Gallus gallus Non-SMC condensin II complex subunit G2 (NCAPG2)

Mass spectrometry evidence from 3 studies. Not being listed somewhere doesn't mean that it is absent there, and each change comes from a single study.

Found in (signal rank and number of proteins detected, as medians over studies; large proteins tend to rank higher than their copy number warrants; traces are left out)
- DT40 cells; no. 1800 of 5100 (2 studies, 1600 to 1900)
- bursa of Fabricius (Gallus gallus with Reticuloendotheliosis virus); no. 2600 of 5600 (1 study)

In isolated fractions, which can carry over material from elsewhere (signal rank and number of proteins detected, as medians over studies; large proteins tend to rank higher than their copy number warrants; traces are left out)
- DT40 cells, chromatin; no. 1600 of 5700 (1 study)